NUP85, Nuclear pore complex protein Nup85, Gallus gallus [F1NRW5]

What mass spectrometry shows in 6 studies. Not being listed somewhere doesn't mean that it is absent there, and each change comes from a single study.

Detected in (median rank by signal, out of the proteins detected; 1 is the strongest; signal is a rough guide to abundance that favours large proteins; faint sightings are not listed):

  DT40 cells  no. 1200 of 5100 (2 studies, 1100 to 1300)
  chondrogenic micromass culture  no. 1300 of 5900 (1 study)
  midbrain  no. 3100 of 5800 (1 study)
  brain  no. 3800 of 6300 (1 study)

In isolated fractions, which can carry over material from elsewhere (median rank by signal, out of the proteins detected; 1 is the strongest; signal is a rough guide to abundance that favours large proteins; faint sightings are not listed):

  DT40 cells, chromatin  no. 420 of 4200 (1 study)

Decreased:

  chondrogenic micromass cultures from chicken embryonic limb bud chondroprogenitor cells; day 15 vs day 1 of chondrogenic culture: 1.8-fold (n=3)
  chondrogenic micromass cultures from chicken embryonic limb bud chondroprogenitor cells; day 6 vs day 1 of chondrogenic culture: 1.7-fold (n=3)

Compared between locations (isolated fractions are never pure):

  Gallus gallus embryo cells; migrasomes (collagen) vs cell body: 1.7-fold lower (n=3)
  Gallus gallus embryo cells; migrasomes (trypsin) vs cell body: 1.6-fold lower (n=2)